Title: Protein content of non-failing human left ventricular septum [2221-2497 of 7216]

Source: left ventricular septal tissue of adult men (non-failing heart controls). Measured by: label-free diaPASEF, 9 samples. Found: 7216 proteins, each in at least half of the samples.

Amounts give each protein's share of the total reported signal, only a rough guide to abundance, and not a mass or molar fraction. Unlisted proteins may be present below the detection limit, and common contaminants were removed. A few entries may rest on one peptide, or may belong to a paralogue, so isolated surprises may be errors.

rank	symbol	accession	protein_name	amount (ppm)
2221	RBFOX2	O43251	RNA binding protein fox-1 homolog 2	37
2222	THSD4	Q6ZMP0	Thrombospondin type-1 domain-containing protein 4	37
2223	PLAA	Q9Y263	Phospholipase A-2-activating protein	37
2224	MIEN1	Q9BRT3	Migration and invasion enhancer 1	37
2225	ATXN10	Q9UBB4	Ataxin-10	37
2226	RPL3	P39023	Large ribosomal subunit protein uL3	37
2227	STRADB	Q9C0K7	STE20-related kinase adapter protein beta	37
2228	NDUFAF8	A1L188	NADH dehydrogenase [ubiquinone] 1 alpha subcomplex assembly factor 8	37
2229	CBR3	O75828	Carbonyl reductase [NADPH] 3	37
2230	SLC16A7	O60669	Monocarboxylate transporter 2	37
2231	RBPMS	Q93062	RNA-binding protein with multiple splicing	37
2232	SEPTIN8	Q92599	Septin-8	37
2233	NME1	P15531	Nucleoside diphosphate kinase A	37
2234	PICALM	Q13492	Phosphatidylinositol-binding clathrin assembly protein	36
2235	NDRG1	Q92597	Protein NDRG1	36
2236	KLC4	Q9NSK0	Kinesin light chain 4	36
2237	ABI1	Q8IZP0	Abl interactor 1	36
2238	COA5	Q86WW8	Cytochrome c oxidase assembly factor 5	36
2239	FRY	Q5TBA9	Protein furry homolog	36
2240	SCP2	P22307	Sterol carrier protein 2	36
2241	ITIH5	Q86UX2	Inter-alpha-trypsin inhibitor heavy chain H5	36
2242	USP47	Q96K76	Ubiquitin carboxyl-terminal hydrolase 47	36
2243	DHX15	O43143	ATP-dependent RNA helicase DHX15	36
2244	PGLYRP2	Q96PD5	N-acetylmuramoyl-L-alanine amidase	36
2245	WDR12	Q9GZL7	Ribosome biogenesis protein WDR12	36
2246	SORBS3	O60504	Vinexin	36
2247	UBE2Z	Q9H832	Ubiquitin-conjugating enzyme E2 Z	36
2248	SRP14	P37108	Signal recognition particle 14 kDa protein	36
2249	ADD3	Q9UEY8	Gamma-adducin	36
2250	NMT1	P30419	Glycylpeptide N-tetradecanoyltransferase 1	36
2251	HDHD3	Q9BSH5	Haloacid dehalogenase-like hydrolase domain-containing protein 3	36
2252	HDLBP	Q00341	Vigilin	36
2253	SCRN1	Q12765	Secernin-1	36
2254	TKFC	Q3LXA3	Triokinase/FMN cyclase	36
2255	PAPSS2	O95340	Bifunctional 3'-phosphoadenosine 5'-phosphosulfate synthase 2	36
2256	XPNPEP3	Q9NQH7	Xaa-Pro aminopeptidase 3	36
2257	CIRBP	Q14011	Cold-inducible RNA-binding protein	36
2258	LAMTOR5	O43504	Ragulator complex protein LAMTOR5	36
2259	ECHDC3	Q96DC8	Enoyl-CoA hydratase domain-containing protein 3, mitochondrial	36
2260	TMOD3	Q9NYL9	Tropomodulin-3	36
2261	PDE3B	Q13370	cGMP-inhibited 3',5'-cyclic phosphodiesterase 3B	36
2262	HLA-DRA	P01903	HLA class II histocompatibility antigen, DR alpha chain	36
2263	MRRF	Q96E11	Ribosome-recycling factor, mitochondrial	36
2264	ITGA6	P23229	Integrin alpha-6	36
2265	PAM	P19021	Peptidyl-glycine alpha-amidating monooxygenase	36
2266	MRPL37	Q9BZE1	Large ribosomal subunit protein mL37	36
2267	SPCS1	Q9Y6A9	Signal peptidase complex subunit 1	36
2268	DTYMK	P23919	Thymidylate kinase	36
2269	LRRFIP1	Q32MZ4	Leucine-rich repeat flightless-interacting protein 1	36
2270	SDHAF4	Q5VUM1	Succinate dehydrogenase assembly factor 4, mitochondrial	36
2271	MRPL11	Q9Y3B7	Large ribosomal subunit protein uL11m	36
2272	PHYKPL	Q8IUZ5	5-phosphohydroxy-L-lysine phospho-lyase	36
2273	UBXN1	Q04323	UBX domain-containing protein 1	35
2274	SEC61G	P60059	Protein transport protein Sec61 subunit gamma	35
2275	IAH1	Q2TAA2	Isoamyl acetate-hydrolyzing esterase 1 homolog	35
2276	ADSL	P30566	Adenylosuccinate lyase	35
2277	ROMO1	P60602	Reactive oxygen species modulator 1	35
2278	EARS2	Q5JPH6	Nondiscriminating glutamyl-tRNA synthetase EARS2, mitochondrial	35
2279	TRIP10	Q15642	Cdc42-interacting protein 4	35
2280	PLIN5	Q00G26	Perilipin-5	35
2281	PTTG1IP	P53801	Pituitary tumor-transforming gene 1 protein-interacting protein	35
2282	STK39	Q9UEW8	STE20/SPS1-related proline-alanine-rich protein kinase	35
2283	GAPVD1	Q14C86	GTPase-activating protein and VPS9 domain-containing protein 1	35
2284	PHKA1	P46020	Phosphorylase b kinase regulatory subunit alpha, skeletal muscle isoform	35
2285	MRPL1	Q9BYD6	Large ribosomal subunit protein uL1m	35
2286	C7	P10643	Complement component C7	35
2287	FKBP5	Q13451	Peptidyl-prolyl cis-trans isomerase FKBP5	35
2288	ABCB10	Q9NRK6	ATP-binding cassette sub-family B member 10, mitochondrial	35
2289	TMEM33	P57088	Transmembrane protein 33	35
2290	CHCHD2	Q9Y6H1	Coiled-coil-helix-coiled-coil-helix domain-containing protein 2	35
2291	TSC1	Q92574	Hamartin	35
2292	SKIC3	Q6PGP7	Superkiller complex protein 3	35
2293	EIF3I	Q13347	Eukaryotic translation initiation factor 3 subunit I	35
2294	MRPL24	Q96A35	Large ribosomal subunit protein uL24m	35
2295	SIPA1	Q96FS4	Signal-induced proliferation-associated protein 1	35
2296	PLCL2	Q9UPR0	Inactive phospholipase C-like protein 2	35
2297	ABHD12	Q8N2K0	Lysophosphatidylserine lipase ABHD12	35
2298	CSNK2A1	P68400	Casein kinase II subunit alpha	35
2299	ASPH	Q12797	Aspartyl/asparaginyl beta-hydroxylase	35
2300	PDCD6	O75340	Programmed cell death protein 6	35
2301	CSDC2	Q9Y534	Cold shock domain-containing protein C2	35
2302	PBXIP1	Q96AQ6	Pre-B-cell leukemia transcription factor-interacting protein 1	35
2303	SEC62	Q99442	Translocation protein SEC62	35
2304	DKK3	Q9UBP4	Dickkopf-related protein 3	35
2305	OSBP	P22059	Oxysterol-binding protein 1	35
2306	APOB	P04114	Apolipoprotein B-100	35
2307	UBE2R2	Q712K3	Ubiquitin-conjugating enzyme E2 R2	35
2308	CRYBB1	P53674	Beta-crystallin B1	35
2309	EIF5B	O60841	Eukaryotic translation initiation factor 5B	35
2310	WDR13	Q9H1Z4	WD repeat-containing protein 13	34
2311	CPVL	Q9H3G5	Probable serine carboxypeptidase CPVL	34
2312	FHIP2B	Q86V87	FHF complex subunit HOOK-interacting protein 2B	34
2313	BCO2	Q9BYV7	Carotenoid-cleaving dioxygenase, mitochondrial	34
2314	MRAS	O14807	Ras-related protein M-Ras	34
2315	COX19	Q49B96	Cytochrome c oxidase assembly protein COX19	34
2316	CDS2	O95674	Phosphatidate cytidylyltransferase 2	34
2317	VPS36	Q86VN1	Vacuolar protein-sorting-associated protein 36	34
2318	TSPAN18	Q96SJ8	Tetraspanin-18	34
2319	PHKG1	Q16816	Phosphorylase b kinase gamma catalytic chain, skeletal muscle/heart isoform	34
2320	COMTD1	Q86VU5	Catechol O-methyltransferase domain-containing protein 1	34
2321	UFM1	P61960	Ubiquitin-fold modifier 1	34
2322	RPS26	P62854	Small ribosomal subunit protein eS26	34
2323	RECQL	P46063	ATP-dependent DNA helicase Q1	34
2324	WARS2	Q9UGM6	Tryptophan--tRNA ligase, mitochondrial	34
2325	DNAJC19	Q96DA6	Mitochondrial import inner membrane translocase subunit TIM14	34
2326	IGHV3-73	A0A0B4J1V6	Immunoglobulin heavy variable 3-73	34
2327	MIB2	Q96AX9	E3 ubiquitin-protein ligase MIB2	34
2328	UBA6	A0AVT1	Ubiquitin-like modifier-activating enzyme 6	34
2329	CHMP3	Q9Y3E7	Charged multivesicular body protein 3	34
2330	RPL28	P46779	Large ribosomal subunit protein eL28	34
2331	CPOX	P36551	Oxygen-dependent coproporphyrinogen-III oxidase, mitochondrial	34
2332	H6PD	O95479	GDH/6PGL endoplasmic bifunctional protein	34
2333	MTHFR	P42898	Methylenetetrahydrofolate reductase (NADPH)	34
2334	LRRC57	Q8N9N7	Leucine-rich repeat-containing protein 57	34
2335	TMX1	Q9H3N1	Thioredoxin-related transmembrane protein 1	34
2336	SMYD2	Q9NRG4	N-lysine methyltransferase SMYD2	34
2337	EFHD2	Q96C19	EF-hand domain-containing protein D2	34
2338	STAG1	Q8WVM7	Cohesin subunit SA-1	34
2339	PRKRA	O75569	Interferon-inducible double-stranded RNA-dependent protein kinase activator A	34
2340	IGLV7-43	P04211	Immunoglobulin lambda variable 7-43	34
2341	HIKESHI	Q53FT3	Protein Hikeshi	34
2342	MOB1B/MOB1A	Q7L9L4	MOB kinase activator 1B	34
2343	CKAP5	Q14008	Cytoskeleton-associated protein 5	34
2344	AP3B1	O00203	AP-3 complex subunit beta-1	33
2345	CHCHD7	Q9BUK0	Coiled-coil-helix-coiled-coil-helix domain-containing protein 7	33
2346	AHCYL1	O43865	S-adenosylhomocysteine hydrolase-like protein 1	33
2347	SLC4A3	P48751	Anion exchange protein 3	33
2348	SNX12	Q9UMY4	Sorting nexin-12	33
2349	SMARCD1	Q96GM5	SWI/SNF-related matrix-associated actin-dependent regulator of chromatin subfamily D member 1	33
2350	SCRN2	Q96FV2	Secernin-2	33
2351	RANBP1	P43487	Ran-specific GTPase-activating protein	33
2352	AKAP13	Q12802	A-kinase anchor protein 13	33
2353	BLMH	Q13867	Bleomycin hydrolase	33
2354	ETHE1	O95571	Persulfide dioxygenase ETHE1, mitochondrial	33
2355	CLASP2	O75122	CLIP-associating protein 2	33
2356	GIT2	Q14161	ARF GTPase-activating protein GIT2	33
2357	ARHGAP23	Q9P227	Rho GTPase-activating protein 23	33
2358	RBP7	Q96R05	Retinoid-binding protein 7	33
2359	OSTC	Q9NRP0	Oligosaccharyltransferase complex subunit OSTC	33
2360	HLA-H	P01893	Putative HLA class I histocompatibility antigen, alpha chain H	33
2361	VPS4A	Q9UN37	Vacuolar protein sorting-associated protein 4A	33
2362	LRBA	P50851	Lipopolysaccharide-responsive and beige-like anchor protein	33
2363	ITGB5	P18084	Integrin beta-5	33
2364	TIMM9	Q9Y5J7	Mitochondrial import inner membrane translocase subunit Tim9	33
2365	DHX30	Q7L2E3	ATP-dependent RNA helicase DHX30	33
2366	UBE3A	Q05086	Ubiquitin-protein ligase E3A	33
2367	DNAJC30	Q96LL9	DnaJ homolog subfamily C member 30, mitochondrial	33
2368	ARRB1	P49407	Beta-arrestin-1	33
2369	LSS	P48449	Lanosterol synthase	33
2370	UBQLN2	Q9UHD9	Ubiquilin-2	33
2371	FRMD5	Q7Z6J6	FERM domain-containing protein 5	33
2372	PITPNA	Q00169	Phosphatidylinositol transfer protein alpha isoform	33
2373	SSR4	P51571	Translocon-associated protein subunit delta	33
2374	SMC1A	Q14683	Structural maintenance of chromosomes protein 1A	33
2375	GOLT1B	Q9Y3E0	Vesicle transport protein GOT1B	33
2376	PAM16	Q9Y3D7	Mitochondrial import inner membrane translocase subunit TIM16	33
2377	STARD7	Q9NQZ5	StAR-related lipid transfer protein 7, mitochondrial	33
2378	GCN1	Q92616	Stalled ribosome sensor GCN1	33
2379	WWP1	Q9H0M0	NEDD4-like E3 ubiquitin-protein ligase WWP1	33
2380	ASMTL	O95671	Probable bifunctional dTTP/UTP pyrophosphatase/methyltransferase protein	33
2381	NUDCD2	Q8WVJ2	NudC domain-containing protein 2	33
2382	SRP68	Q9UHB9	Signal recognition particle subunit SRP68	32
2383	TRMT112	Q9UI30	Multifunctional methyltransferase subunit TRM112-like protein	32
2384	VPS25	Q9BRG1	Vacuolar protein-sorting-associated protein 25	32
2385	LCMT1	Q9UIC8	Leucine carboxyl methyltransferase 1	32
2386	EPS15	P42566	Epidermal growth factor receptor substrate 15	32
2387	SDCBP	O00560	Syntenin-1	32
2388	PPM1F	P49593	Protein phosphatase 1F	32
2389	SLC2A3	P11169	Solute carrier family 2, facilitated glucose transporter member 3	32
2390	EMILIN2	Q9BXX0	EMILIN-2	32
2391	LSM7	Q9UK45	U6 snRNA-associated Sm-like protein LSm7	32
2392	PWWP4	A0A494C071	Putative PWWP domain-containing DNA repair factor 4	32
2393	ACOT2	P49753	Acyl-coenzyme A thioesterase 2, mitochondrial	32
2394	STAM	Q92783	Signal transducing adapter molecule 1	32
2395	MSANTD2	Q6P1R3	Myb/SANT-like DNA-binding domain-containing protein 2	32
2396	DYNC1I1	O14576	Cytoplasmic dynein 1 intermediate chain 1	32
2397	ABCA8	O94911	ABC-type organic anion transporter ABCA8	32
2398	RAB9B	Q9NP90	Ras-related protein Rab-9B	32
2399	NTPCR	Q9BSD7	Cancer-related nucleoside-triphosphatase	32
2400	L3HYPDH	Q96EM0	Trans-3-hydroxy-L-proline dehydratase	32
2401	ATP6V1E1	P36543	V-type proton ATPase subunit E 1	32
2402	RBM14	Q96PK6	RNA-binding protein 14	32
2403	GLIPR2	Q9H4G4	Golgi-associated plant pathogenesis-related protein 1	32
2404	GMPR	P36959	GMP reductase 1	32
2405	MRPS11	P82912	Small ribosomal subunit protein uS11m	32
2406	PGGT1B	P53609	Geranylgeranyl transferase type-1 subunit beta	32
2407	ASB6	Q9NWX5	Ankyrin repeat and SOCS box protein 6	32
2408	SNCG	O76070	Gamma-synuclein	32
2409	C5	P01031	Complement C5	32
2410	SFRP1	Q8N474	Secreted frizzled-related protein 1	32
2411	EIF2B3	Q9NR50	Translation initiation factor eIF2B subunit gamma	32
2412	IGKV3D-15	A0A087WSY6	Immunoglobulin kappa variable 3D-15	32
2413	YARS1	P54577	Tyrosine--tRNA ligase, cytoplasmic	32
2414	RRAGC	Q9HB90	Ras-related GTP-binding protein C	32
2415	CDK6	Q00534	Cyclin-dependent kinase 6	32
2416	BROX	Q5VW32	BRO1 domain-containing protein BROX	32
2417	TAPBP	O15533	Tapasin	32
2418	CD47	Q08722	Leukocyte surface antigen CD47	32
2419	GHITM	Q9H3K2	Growth hormone-inducible transmembrane protein	32
2420	WIPI2	Q9Y4P8	WD repeat domain phosphoinositide-interacting protein 2	32
2421	LYRM1	O43325	LYR motif-containing protein 1	32
2422	NHERF2	Q15599	Na(+)/H(+) exchange regulatory cofactor NHE-RF2	32
2423	DPP7	Q9UHL4	Dipeptidyl peptidase 2	32
2424	SNRPGP15/SNRPG	A8MWD9	Putative small nuclear ribonucleoprotein G-like protein 15	32
2425	CASKIN1	Q8WXD9	Caskin-1	32
2426	TM9SF2	Q99805	Transmembrane 9 superfamily member 2	32
2427	RNF123	Q5XPI4	E3 ubiquitin-protein ligase RNF123	32
2428	DNAJB2	P25686	DnaJ homolog subfamily B member 2	32
2429	SFXN3	Q9BWM7	Sideroflexin-3	32
2430	GNB4	Q9HAV0	Guanine nucleotide-binding protein subunit beta-4	31
2431	MAN2C1	Q9NTJ4	Alpha-mannosidase 2C1	31
2432	HSPA12A	O43301	Heat shock 70 kDa protein 12A	31
2433	SPCS2	Q15005	Signal peptidase complex subunit 2	31
2434	NUDT16	Q96DE0	U8 snoRNA-decapping enzyme	31
2435	CUL2	Q13617	Cullin-2	31
2436	PCYT1A	P49585	Choline-phosphate cytidylyltransferase A	31
2437	MRPS15	P82914	Small ribosomal subunit protein uS15m	31
2438	LTBP4	Q8N2S1	Latent-transforming growth factor beta-binding protein 4	31
2439	HAX1	O00165	HCLS1-associated protein X-1	31
2440	EXOG	Q9Y2C4	Nuclease EXOG, mitochondrial	31
2441	CHCHD1	Q96BP2	Small ribosomal subunit protein mS37	31
2442	ERO1A	Q96HE7	ERO1-like protein alpha	31
2443	PRNP	P04156	Major prion protein	31
2444	TMED2	Q15363	Transmembrane emp24 domain-containing protein 2	31
2445	ZNF235	Q14590	Zinc finger protein 235	31
2446	CISD2	Q8N5K1	CDGSH iron-sulfur domain-containing protein 2	31
2447	DPH5	Q9H2P9	Diphthine methyl ester synthase	31
2448	EMC6	Q9BV81	ER membrane protein complex subunit 6	31
2449	THOP1	P52888	Thimet oligopeptidase	31
2450	NRAS	P01111	GTPase NRas	31
2451	PPP2R2D	Q66LE6	Serine/threonine-protein phosphatase 2A 55 kDa regulatory subunit B delta isoform	31
2452	MARK3	P27448	MAP/microtubule affinity-regulating kinase 3	31
2453	MEMO1	Q9Y316	Protein MEMO1	31
2454	SPIDR	Q14159	DNA repair-scaffolding protein	31
2455	SLC3A2	P08195	Amino acid transporter heavy chain SLC3A2	31
2456	TP53I3	Q53FA7	Quinone oxidoreductase PIG3	31
2457	DNAJC7	Q99615	DnaJ homolog subfamily C member 7	31
2458	QTRT1	Q9BXR0	Queuine tRNA-ribosyltransferase catalytic subunit 1	31
2459	EXOC7	Q9UPT5	Exocyst complex component 7	31
2460	LYRM4	Q9HD34	LYR motif-containing protein 4	31
2461	IGKV3-15	P01624	Immunoglobulin kappa variable 3-15	31
2462	CLASP1	Q7Z460	CLIP-associating protein 1	31
2463	ATG3	Q9NT62	Ubiquitin-like-conjugating enzyme ATG3	31
2464	SNX18	Q96RF0	Sorting nexin-18	31
2465	SMAD4	Q13485	Mothers against decapentaplegic homolog 4	31
2466	NUBP1	P53384	Cytosolic Fe-S cluster assembly factor NUBP1	31
2467	MAP2K2	P36507	Dual specificity mitogen-activated protein kinase kinase 2	31
2468	SRPRA	P08240	Signal recognition particle receptor subunit alpha	31
2469	KIF1C	O43896	Kinesin-like protein KIF1C	31
2470	CMA1	P23946	Chymase	31
2471	IGHV6-1	A0A0B4J1U7	Immunoglobulin heavy variable 6-1	31
2472	NUDT9	Q9BW91	ADP-ribose pyrophosphatase, mitochondrial	31
2473	IGKV2-24	A0A0C4DH68	Immunoglobulin kappa variable 2-24	31
2474	CLEC14A	Q86T13	C-type lectin domain family 14 member A	31
2475	HNRNPH2	P55795	Heterogeneous nuclear ribonucleoprotein H2	31
2476	MANF	P55145	Mesencephalic astrocyte-derived neurotrophic factor	31
2477	TATDN3	Q17R31	Deoxyribonuclease TATDN3	30
2478	CUL1	Q13616	Cullin-1	30
2479	C6	P13671	Complement component C6	30
2480	TPPP3	Q9BW30	Tubulin polymerization-promoting protein family member 3	30
2481	ERGIC1	Q969X5	Endoplasmic reticulum-Golgi intermediate compartment protein 1	30
2482	TAGLN3	Q9UI15	Transgelin-3	30
2483	RNF14	Q9UBS8	E3 ubiquitin-protein ligase RNF14	30
2484	RAB1A	P62820	Ras-related protein Rab-1A	30
2485	TMED9	Q9BVK6	Transmembrane emp24 domain-containing protein 9	30
2486	DMPK	Q09013	Myotonin-protein kinase	30
2487	NRBP1	Q9UHY1	Nuclear receptor-binding protein	30
2488	IRS2	Q9Y4H2	Insulin receptor substrate 2	30
2489	INMT	O95050	Indolethylamine N-methyltransferase	30
2490	LPL	P06858	Lipoprotein lipase	30
2491	F12	P00748	Coagulation factor XII	30
2492	EMC4	Q5J8M3	ER membrane protein complex subunit 4	30
2493	MSI2	Q96DH6	RNA-binding protein Musashi homolog 2	30
2494	U2AF1	Q01081	Splicing factor U2AF 35 kDa subunit	30
2495	UBE2O	Q9C0C9	(E3-independent) E2 ubiquitin-conjugating enzyme	30
2496	LSM4	Q9Y4Z0	U6 snRNA-associated Sm-like protein LSm4	30
2497	PKN1	Q16512	Serine/threonine-protein kinase N1	30